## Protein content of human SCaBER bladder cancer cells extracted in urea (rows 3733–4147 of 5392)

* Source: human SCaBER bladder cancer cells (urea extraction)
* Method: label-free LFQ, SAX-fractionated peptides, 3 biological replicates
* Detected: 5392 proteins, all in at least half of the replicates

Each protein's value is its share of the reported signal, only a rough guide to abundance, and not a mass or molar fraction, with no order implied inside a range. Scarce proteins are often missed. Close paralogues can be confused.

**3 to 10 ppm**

| gene | name |
| --- | --- |
| AASDHPPT | L-aminoadipate-semialdehyde dehydrogenase-phosphopantetheinyl transferase |
| ABHD16A | Phosphatidylserine lipase ABHD16A |
| ABT1 | Activator of basal transcription 1 |
| ACSF2 | Medium-chain acyl-CoA ligase ACSF2, mitochondrial |
| ACSF3 | Malonate--CoA ligase ACSF3, mitochondrial |
| AGR2 | Anterior gradient protein 2 homolog |
| AHCYL2 | Adenosylhomocysteinase 3 |
| AKAP10 | A-kinase anchor protein 10, mitochondrial |
| AKT1S1 | Proline-rich AKT1 substrate 1 |
| ALDH4A1 | Delta-1-pyrroline-5-carboxylate dehydrogenase, mitochondrial |
| ALDH6A1 | Methylmalonate-semialdehyde/malonate-semialdehyde dehydrogenase [acylating], mitochondrial |
| ALG5 | Dolichyl-phosphate beta-glucosyltransferase |
| ALKBH5 | RNA demethylase ALKBH5 |
| ALPK1 | Alpha-protein kinase 1 |
| ALS2CL | ALS2 C-terminal-like protein |
| AMD1 | S-adenosylmethionine decarboxylase proenzyme |
| AMDHD2 | N-acetylglucosamine-6-phosphate deacetylase |
| ANKRD50 | Ankyrin repeat domain-containing protein 50 |
| ANO6 | Anoctamin-6 |
| AP5B1 | AP-5 complex subunit beta-1 |
| AP5M1 | AP-5 complex subunit mu-1 |
| AP5S1 | AP-5 complex subunit sigma-1 |
| APBA3 | Amyloid-beta A4 precursor protein-binding family A member 3 |
| APEX2 | DNA-(apurinic or apyrimidinic site) endonuclease 2 |
| ARFGAP2 | ADP-ribosylation factor GTPase-activating protein 2 |
| ARHGAP10 | Rho GTPase-activating protein 10 |
| ARHGAP18 | Rho GTPase-activating protein 18 |
| ARHGAP45 | Rho GTPase-activating protein 45 |
| ARHGEF5 | Rho guanine nucleotide exchange factor 5 |
| ARID2 | AT-rich interactive domain-containing protein 2 |
| ARL2BP | ADP-ribosylation factor-like protein 2-binding protein |
| ARMC10 | Armadillo repeat-containing protein 10 |
| ARMC5 | Armadillo repeat-containing protein 5 |
| ARMC8 | Armadillo repeat-containing protein 8 |
| ARMCX3 | Armadillo repeat-containing X-linked protein 3 |
| ARPC5L | Actin-related protein 2/3 complex subunit 5-like protein |
| ASF1B | Histone chaperone ASF1B |
| ASPSCR1 | Tether containing UBX domain for GLUT4 |
| ATM | Serine-protein kinase ATM |
| ATP6V1D | V-type proton ATPase subunit D |
| ATXN2 | Ataxin-2 |
| AVEN | Cell death regulator Aven |
| B3GAT3 | Galactosylgalactosylxylosylprotein 3-beta-glucuronosyltransferase 3 |
| BABAM1 | BRISC and BRCA1-A complex member 1 |
| BABAM2 | BRISC and BRCA1-A complex member 2 |
| BASP1 | Brain acid soluble protein 1 |
| BCAS2 | Pre-mRNA-splicing factor SPF27 |
| BCKDHB | 2-oxoisovalerate dehydrogenase subunit beta, mitochondrial |
| BCL2L1 | Bcl-2-like protein 1 |
| BEND3 | BEN domain-containing protein 3 |
| BLOC1S1 | Biogenesis of lysosome-related organelles complex 1 subunit 1 |
| BRCA1 | Breast cancer type 1 susceptibility protein |
| BTBD1 | BTB/POZ domain-containing protein 1 |
| CALCOCO2 | Calcium-binding and coiled-coil domain-containing protein 2 |
| CBLC | E3 ubiquitin-protein ligase CBL-C |
| CCDC91 | Coiled-coil domain-containing protein 91 |
| CCNDBP1 | Cyclin-D1-binding protein 1 |
| CCNH | Cyclin-H |
| CDC37L1 | Hsp90 co-chaperone Cdc37-like 1 |
| CDC42EP1 | Cdc42 effector protein 1 |
| CDCA8 | Borealin |
| CDK11B | Cyclin-dependent kinase 11B |
| CDK5RAP3 | CDK5 regulatory subunit-associated protein 3 |
| CDV3 | Protein CDV3 homolog |
| CELSR1 | Cadherin EGF LAG seven-pass G-type receptor 1 |
| CENPQ | Centromere protein Q |
| CEP192 | Centrosomal protein of 192 kDa |
| CEP41 | Centrosomal protein of 41 kDa |
| CEP55 | Centrosomal protein of 55 kDa |
| CHAC2 | Glutathione-specific gamma-glutamylcyclotransferase 2 |
| CHID1 | Chitinase domain-containing protein 1 |
| CHMP3 | Charged multivesicular body protein 3 |
| CHMP7 | Charged multivesicular body protein 7 |
| CHURC1 | Protein Churchill |
| CLASP2 | CLIP-associating protein 2 |
| CLTA | Clathrin light chain A |
| CLTCL1 | Clathrin heavy chain 2 |
| CMPK2 | UMP-CMP kinase 2, mitochondrial |
| COBLL1 | Cordon-bleu protein-like 1 |
| COMMD10 | COMM domain-containing protein 10 |
| COMTD1 | Catechol O-methyltransferase domain-containing protein 1 |
| COPS7A | COP9 signalosome complex subunit 7a |
| COPS7B | COP9 signalosome complex subunit 7b |
| COQ5 | 2-methoxy-6-polyprenyl-1,4-benzoquinol methylase, mitochondrial |
| COX4I1 | Cytochrome c oxidase subunit 4 isoform 1, mitochondrial |
| CRACR2A | EF-hand calcium-binding domain-containing protein 4B |
| CRK | Adapter molecule crk |
| CSPG4 | Chondroitin sulfate proteoglycan 4 |
| CTDP1 | RNA polymerase II subunit A C-terminal domain phosphatase |
| DAAM1 | Disheveled-associated activator of morphogenesis 1 |
| DAB2IP | Disabled homolog 2-interacting protein |
| DALRD3 | DALR anticodon-binding domain-containing protein 3 |
| DAZAP2 | DAZ-associated protein 2 |
| DCXR | L-xylulose reductase |
| DDI2 | Protein DDI1 homolog 2 |
| DHRS1 | Dehydrogenase/reductase SDR family member 1 |
| DHX32 | Putative pre-mRNA-splicing factor ATP-dependent RNA helicase DHX32 |
| DNTTIP1 | Deoxynucleotidyltransferase terminal-interacting protein 1 |
| DPP8 | Dipeptidyl peptidase 8 |
| DUSP11 | RNA/RNP complex-1-interacting phosphatase |
| EDEM3 | ER degradation-enhancing alpha-mannosidase-like protein 3 |
| EEF2K | Eukaryotic elongation factor 2 kinase |
| EHHADH | Peroxisomal bifunctional enzyme |
| EIF4E | Eukaryotic translation initiation factor 4E |
| EIF4H | Eukaryotic translation initiation factor 4H |
| ELF1 | ETS-related transcription factor Elf-1 |
| ELMO1 | Engulfment and cell motility protein 1 |
| ELP4 | Elongator complex protein 4 |
| EML3 | Echinoderm microtubule-associated protein-like 3 |
| EP400 | E1A-binding protein p400 |
| EPCAM | Epithelial cell adhesion molecule |
| EPHB2 | Ephrin type-B receptor 2 |
| EPS15L1 | Epidermal growth factor receptor substrate 15-like 1 |
| ETFDH | Electron transfer flavoprotein-ubiquinone oxidoreductase, mitochondrial |
| EXOSC9 | Exosome complex component RRP45 |
| EXT1 | Exostosin-1 |
| EXTL3 | Exostosin-like 3 |
| FEM1B | Protein fem-1 homolog B |
| FIGNL1 | Fidgetin-like protein 1 |
| FN1 | Fibronectin |
| FOCAD | Focadhesin |
| GABARAPL2 | Gamma-aminobutyric acid receptor-associated protein-like 2 |
| GALK2 | N-acetylgalactosamine kinase |
| GALNT6 | Polypeptide N-acetylgalactosaminyltransferase 6 |
| GAPVD1 | GTPase-activating protein and VPS9 domain-containing protein 1 |
| GATAD2B | Transcriptional repressor p66-beta |
| GCC1 | GRIP and coiled-coil domain-containing protein 1 |
| GEMIN2 | Gem-associated protein 2 |
| GLE1 | mRNA export factor GLE1 |
| GMEB2 | Glucocorticoid modulatory element-binding protein 2 |
| GMPPB | Mannose-1-phosphate guanylyltransferase catalytic subunit beta |
| GNA15 | Guanine nucleotide-binding protein subunit alpha-15 |
| GNG5 | Guanine nucleotide-binding protein G(I)/G(S)/G(O) subunit gamma-5 |
| GOSR1 | Golgi SNAP receptor complex member 1 |
| GSTM5/GSTM1/GSTM4 | Glutathione S-transferase Mu 5 |
| GTF3C2 | General transcription factor 3C polypeptide 2 |
| GTPBP10 | GTP-binding protein 10 |
| GTPBP8 | GTP-binding protein 8 |
| H6PD | GDH/6PGL endoplasmic bifunctional protein |
| HAUS5 | HAUS augmin-like complex subunit 5 |
| HELLS | Lymphoid-specific helicase |
| HELZ | Probable helicase with zinc finger domain |
| HELZ2 | 3'-5' exoribonuclease HELZ2 |
| HIP1 | Huntingtin-interacting protein 1 |
| HMG20A | High mobility group protein 20A |
| HOMER3 | Homer protein homolog 3 |
| HPS5 | BLOC-2 complex member HPS5 |
| HPSE | Heparanase |
| HSBP1 | Heat shock factor-binding protein 1 |
| HSD17B7 | 3-keto-steroid reductase/17-beta-hydroxysteroid dehydrogenase 7 |
| HSPA12A | Heat shock 70 kDa protein 12A |
| HTRA2 | Serine protease HTRA2, mitochondrial |
| IBA57 | Iron-sulfur cluster assembly factor IBA57, mitochondrial |
| ICAM1 | Intercellular adhesion molecule 1 |
| IFRD2 | Interferon-related developmental regulator 2 |
| IFT20 | Intraflagellar transport protein 20 homolog |
| IFT80/TRIM59 | Intraflagellar transport protein 80 homolog |
| IK | Protein Red |
| IL1RAP | Interleukin-1 receptor accessory protein |
| ILK | Scaffold protein ILK |
| INTS5 | Integrator complex subunit 5 |
| ISCA2 | Iron-sulfur cluster assembly 2 homolog, mitochondrial |
| ISG15 | Ubiquitin-like protein ISG15 |
| IST1 | IST1 homolog |
| ITFG1 | T-cell immunomodulatory protein |
| ITPRID2 | Protein ITPRID2 |
| ITPRIP | Inositol 1,4,5-trisphosphate receptor-interacting protein |
| IWS1 | Protein IWS1 homolog |
| JAG2 | Protein jagged-2 |
| JAK1 | Tyrosine-protein kinase JAK1 |
| JPT2 | Jupiter microtubule associated homolog 2 |
| KAT6A | Histone acetyltransferase KAT6A |
| KATNB1 | Katanin p80 WD40 repeat-containing subunit B1 |
| KCTD3 | BTB/POZ domain-containing protein KCTD3 |
| KDM1B | Lysine-specific histone demethylase 2 |
| KIAA1671 | Uncharacterized protein KIAA1671 |
| KIF20A | Kinesin-like protein KIF20A |
| KIFC1 | Kinesin-like protein KIFC1 |
| KLHDC4 | Kelch domain-containing protein 4 |
| KMT2E | Inactive histone-lysine N-methyltransferase 2E |
| L1CAM | Neural cell adhesion molecule L1 |
| LAMP2 | Lysosome-associated membrane glycoprotein 2 |
| LASP1 | LIM and SH3 domain protein 1 |
| LCMT1 | Leucine carboxyl methyltransferase 1 |
| LGMN | Legumain |
| LIG4 | DNA ligase 4 |
| LIN9 | Protein lin-9 homolog |
| LLGL2 | LLGL scribble cell polarity complex component 2 |
| LONP2 | Lon protease homolog 2, peroxisomal |
| LRRC57 | Leucine-rich repeat-containing protein 57 |
| LRRC8A | Volume-regulated anion channel subunit LRRC8A |
| LYPLAL1 | Lysophospholipase-like protein 1 |
| MAEA | E3 ubiquitin-protein transferase MAEA |
| MAGEA6 | Melanoma-associated antigen 6 |
| MAIP1 | m-AAA protease-interacting protein 1, mitochondrial |
| MAP2 | Microtubule-associated protein 2 |
| MAP2K7 | Dual specificity mitogen-activated protein kinase kinase 7 |
| MAP3K1 | Mitogen-activated protein kinase kinase kinase 1 |
| MAP3K21 | Mitogen-activated protein kinase kinase kinase 21 |
| MAP3K7 | Mitogen-activated protein kinase kinase kinase 7 |
| MASTL | Serine/threonine-protein kinase greatwall |
| MBTPS1 | Membrane-bound transcription factor site-1 protease |
| MED27 | Mediator of RNA polymerase II transcription subunit 27 |
| MED4 | Mediator of RNA polymerase II transcription subunit 4 |
| METTL14 | N(6)-adenosine-methyltransferase non-catalytic subunit METTL14 |
| MFAP1 | Microfibrillar-associated protein 1 |
| MICALL1 | MICAL-like protein 1 |
| MICU2 | Calcium uptake protein 2, mitochondrial |
| MRPL16 | Large ribosomal subunit protein uL16m |
| MRPL24 | Large ribosomal subunit protein uL24m |
| MRPL45 | Large ribosomal subunit protein mL45 |
| MRPL9 | Large ribosomal subunit protein bL9m |
| MRPS17 | Small ribosomal subunit protein uS17m |
| MTCL1 | Microtubule cross-linking factor 1 |
| MTG1 | Mitochondrial ribosome-associated GTPase 1 |
| MVB12A | Multivesicular body subunit 12A |
| MYL12A/MYL12B | Myosin regulatory light chain 12A |
| MYO10 | Unconventional myosin-X |
| MYO1D | Unconventional myosin-Id |
| MYO5B | Unconventional myosin-Vb |
| MZT1 | Mitotic-spindle organizing protein 1 |
| NADSYN1 | Glutamine-dependent NAD(+) synthetase |
| NAV1 | Neuron navigator 1 |
| NCAPH2 | Condensin-2 complex subunit H2 |
| NCBP2 | Nuclear cap-binding protein subunit 2 |
| NCOR2 | Nuclear receptor corepressor 2 |
| NEK7 | Serine/threonine-protein kinase Nek7 |
| NEU3 | Sialidase-3 |
| NFATC2IP | NFATC2-interacting protein |
| NFRKB | Nuclear factor related to kappa-B-binding protein |
| NFXL1 | NF-X1-type zinc finger protein NFXL1 |
| NFYC | Nuclear transcription factor Y subunit gamma |
| NME3 | Nucleoside diphosphate kinase 3 |
| NOP16 | Nucleolar protein 16 |
| NPTN | Neuroplastin |
| NR2F2/NR2F1 | COUP transcription factor 2 |
| NSMCE1 | Non-structural maintenance of chromosomes element 1 homolog |
| NUB1 | NEDD8 ultimate buster 1 |
| NXT2 | NTF2-related export protein 2 |
| ORC2 | Origin recognition complex subunit 2 |
| ORC5 | Origin recognition complex subunit 5 |
| ORC6 | Origin recognition complex subunit 6 |
| OTUD4 | OTU domain-containing protein 4 |
| PACS1 | Phosphofurin acidic cluster sorting protein 1 |
| PAK4 | Serine/threonine-protein kinase PAK 4 |
| PAPOLA | Poly(A) polymerase alpha |
| PAXBP1 | PAX3- and PAX7-binding protein 1 |
| PAXX | Protein PAXX |
| PCCB | Propionyl-CoA carboxylase beta chain, mitochondrial |
| PCGF6 | Polycomb group RING finger protein 6 |
| PCIF1 | mRNA (2'-O-methyladenosine-N(6)-)-methyltransferase |
| PDCD2 | Programmed cell death protein 2 |
| PDE6D | Retinal rod rhodopsin-sensitive cGMP 3',5'-cyclic phosphodiesterase subunit delta |
| PDF | Peptide deformylase, mitochondrial |
| PDZD11 | PDZ domain-containing protein 11 |
| PHKA1 | Phosphorylase b kinase regulatory subunit alpha, skeletal muscle isoform |
| PHLDB1 | Pleckstrin homology-like domain family B member 1 |
| PI4KB | Phosphatidylinositol 4-kinase beta |
| PIGO | GPI ethanolamine phosphate transferase 3, catalytic subunit |
| PIGT | GPI-anchor transamidase component PIGT |
| PLEKHA2 | Pleckstrin homology domain-containing family A member 2 |
| PLEKHA7 | Pleckstrin homology domain-containing family A member 7 |
| PMS1 | PMS1 protein homolog 1 |
| POLR2D | DNA-directed RNA polymerase II subunit RPB4 |
| POLR2E | DNA-directed RNA polymerases I, II, and III subunit RPABC1 |
| POLR2J | DNA-directed RNA polymerase II subunit RPB11-a |
| POLR3F | DNA-directed RNA polymerase III subunit RPC6 |
| PPIC | Peptidyl-prolyl cis-trans isomerase C |
| PPIL2 | RING-type E3 ubiquitin-protein ligase PPIL2 |
| PPP1R21 | Protein phosphatase 1 regulatory subunit 21 |
| PPP4R3A | Serine/threonine-protein phosphatase 4 regulatory subunit 3A |
| PRCC | Proline-rich protein PRCC |
| PRKD2 | Serine/threonine-protein kinase D2 |
| PRMT9 | Protein arginine N-methyltransferase 9 |
| PRRC2B | Protein PRRC2B |
| PTAR1 | Protein prenyltransferase alpha subunit repeat-containing protein 1 |
| PTDSS1 | Phosphatidylserine synthase 1 |
| PTEN | Phosphatidylinositol 3,4,5-trisphosphate 3-phosphatase and dual-specificity protein phosphatase PTEN |
| PTER | N-acetyltaurine hydrolase |
| PUDP | Pseudouridine-5'-phosphatase |
| PUM2 | Pumilio homolog 2 |
| PYCARD | Apoptosis-associated speck-like protein containing a CARD |
| PYURF | Protein preY, mitochondrial |
| R3HDM4 | R3H domain-containing protein 4 |
| RAD1 | Cell cycle checkpoint protein RAD1 |
| RAD51 | DNA repair protein RAD51 homolog 1 |
| RAD54B | DNA repair and recombination protein RAD54B |
| RAI14 | Ankycorbin |
| RALGAPB | Ral GTPase-activating protein subunit beta |
| RANBP6 | Ran-binding protein 6 |
| RAP2C | Ras-related protein Rap-2c |
| RCL1 | RNA 3'-terminal phosphate cyclase-like protein |
| RCN2 | Reticulocalbin-2 |
| RDH13 | Retinol dehydrogenase 13 |
| RECQL5 | ATP-dependent DNA helicase Q5 |
| REL | Proto-oncogene c-Rel |
| RETREG3 | Reticulophagy regulator 3 |
| RHOBTB3 | Rho-related BTB domain-containing protein 3 |
| RILPL1 | RILP-like protein 1 |
| RIN1 | Ras and Rab interactor 1 |
| RIOK1 | Serine/threonine-protein kinase RIO1 |
| RIPK2 | Receptor-interacting serine/threonine-protein kinase 2 |
| RLIG1 | RNA ligase 1 |
| RNF169 | E3 ubiquitin-protein ligase RNF169 |
| RNF2 | E3 ubiquitin-protein ligase RING2 |
| RNF214 | RING finger protein 214 |
| RNF25 | E3 ubiquitin-protein ligase RNF25 |
| ROBO1 | Roundabout homolog 1 |
| RPL13 | Large ribosomal subunit protein eL13 |
| RPL19 | Large ribosomal subunit protein eL19 |
| RPP25L | Ribonuclease P protein subunit p25-like protein |
| RRAS2 | Ras-related protein R-Ras2 |
| RRM2 | Ribonucleoside-diphosphate reductase subunit M2 |
| RRP1B | Ribosomal RNA processing protein 1 homolog B |
| RUSC1 | AP-4 complex accessory subunit RUSC1 |
| SAMD4B | Protein Smaug homolog 2 |
| SCAMP4 | Secretory carrier-associated membrane protein 4 |
| SCAPER | S phase cyclin A-associated protein in the endoplasmic reticulum |
| SDHAF2 | Succinate dehydrogenase assembly factor 2, mitochondrial |
| SDR39U1 | Epimerase family protein SDR39U1 |
| SEC61G | Protein transport protein Sec61 subunit gamma |
| SEMA4B | Semaphorin-4B |
| SETMAR | Histone-lysine N-methyltransferase SETMAR |
| SIK3 | Serine/threonine-protein kinase SIK3 |
| SKA1 | SKA complex subunit 1 |
| SLC1A3 | Excitatory amino acid transporter 1 |
| SLC26A6 | Solute carrier family 26 member 6 |
| SLC27A3 | Long-chain fatty acid transport protein 3 |
| SMARCC2 | SWI/SNF complex subunit SMARCC2 |
| SMYD4 | Protein-lysine N-methyltransferase SMYD4 |
| SNX18 | Sorting nexin-18 |
| SNX9 | Sorting nexin-9 |
| SP100 | Nuclear autoantigen Sp-100 |
| SPINDOC | Spindlin interactor and repressor of chromatin-binding protein |
| SPINT1 | Kunitz-type protease inhibitor 1 |
| SRPRB | Signal recognition particle receptor subunit beta |
| STAM | Signal transducing adapter molecule 1 |
| STAP2 | Signal-transducing adaptor protein 2 |
| STARD10 | START domain-containing protein 10 |
| STARD13 | StAR-related lipid transfer protein 13 |
| STK38L | Serine/threonine-protein kinase 38-like |
| STUB1 | E3 ubiquitin-protein ligase CHIP |
| STX6 | Syntaxin-6 |
| STX7 | Syntaxin-7 |
| STYX | Serine/threonine/tyrosine-interacting protein |
| SYNJ2 | Synaptojanin-2 |
| SYNRG | Synergin gamma |
| TACC1 | Transforming acidic coiled-coil-containing protein 1 |
| TANC2 | Protein TANC2 |
| TANGO6 | Transport and Golgi organization protein 6 homolog |
| TASP1 | Threonine aspartase 1 |
| TAX1BP1 | Tax1-binding protein 1 |
| TDRD3 | Tudor domain-containing protein 3 |
| TEAD4 | Transcriptional enhancer factor TEF-3 |
| TENT2 | Poly(A) RNA polymerase GLD2 |
| TGFB1I1 | Transforming growth factor beta-1-induced transcript 1 protein |
| THAP12 | 52 kDa repressor of the inhibitor of the protein kinase |
| THYN1 | Thymocyte nuclear protein 1 |
| TIMM9 | Mitochondrial import inner membrane translocase subunit Tim9 |
| TLE3 | Transducin-like enhancer protein 3 |
| TLK1 | Serine/threonine-protein kinase tousled-like 1 |
| TMED5 | Transmembrane emp24 domain-containing protein 5 |
| TMEM126B | Complex I assembly factor TMEM126B, mitochondrial |
| TMEM256 | Transmembrane protein 256 |
| TMEM30A | Cell cycle control protein 50A |
| TMF1 | TATA element modulatory factor |
| TMLHE | Trimethyllysine dioxygenase, mitochondrial |
| TMTC3 | Protein O-mannosyl-transferase TMTC3 |
| TMX1 | Thioredoxin-related transmembrane protein 1 |
| TMX3 | Protein disulfide-isomerase TMX3 |
| TNRC6A | Trinucleotide repeat-containing gene 6A protein |
| TOM1 | Target of Myb1 membrane trafficking protein |
| TP53BP2 | Apoptosis-stimulating of p53 protein 2 |
| TPD52 | Tumor protein D52 |
| TPX2 | Targeting protein for Xklp2 |
| TRAPPC2L | Trafficking protein particle complex subunit 2-like protein |
| TRAPPC4 | Trafficking protein particle complex subunit 4 |
| TRIM11 | E3 ubiquitin-protein ligase TRIM11 |
| TRIM22 | E3 ubiquitin-protein ligase TRIM22 |
| TRMT2A | tRNA (uracil-5-)-methyltransferase homolog A |
| TRMU | Mitochondrial tRNA-specific 2-thiouridylase 1 |
| TRPC4AP | Short transient receptor potential channel 4-associated protein |
| TSG101 | Tumor susceptibility gene 101 protein |
| TSKU | Tsukushi |
| TTPAL | Alpha-tocopherol transfer protein-like |
| TUT7 | Terminal uridylyltransferase 7 |
| UBAC2 | Ubiquitin-associated domain-containing protein 2 |
| UBFD1 | Ubiquitin domain-containing protein UBFD1 |
| UBL7 | Ubiquitin-like protein 7 |
| UBN1 | Ubinuclein-1 |
| UBQLN2 | Ubiquilin-2 |
| UBXN2B | UBX domain-containing protein 2B |
| UEVLD | Ubiquitin-conjugating enzyme E2 variant 3 |
| UNC93B1 | Protein unc-93 homolog B1 |
| UNG | Uracil-DNA glycosylase |
| UVRAG | UV radiation resistance-associated gene protein |
| VAC14 | Protein VAC14 homolog |
| VIPAS39 | Spermatogenesis-defective protein 39 homolog |
| VPS39 | Vam6/Vps39-like protein |
| VPS52 | Vacuolar protein sorting-associated protein 52 homolog |
| VRK2 | Serine/threonine-protein kinase VRK2 |
| WDCP | WD repeat and coiled-coil-containing protein |
| WDR41 | WD repeat-containing protein 41 |
| WDR46 | WD repeat-containing protein 46 |
| WIPI2 | WD repeat domain phosphoinositide-interacting protein 2 |
| WRN | Bifunctional 3'-5' exonuclease/ATP-dependent helicase WRN |
| WRNIP1 | ATPase WRNIP1 |
| XDH | Xanthine dehydrogenase/oxidase |
| ZC3H7B | Zinc finger CCCH domain-containing protein 7B |
| ZCRB1 | Zinc finger CCHC-type and RNA-binding motif-containing protein 1 |
| ZMYM3 | Zinc finger MYM-type protein 3 |
| ZNF143 | Zinc finger protein 143 |
| ZNF451 | E3 SUMO-protein ligase ZNF451 |
| ZNF622 | Cytoplasmic 60S subunit biogenesis factor ZNF622 |
| ZNF687 | Zinc finger protein 687 |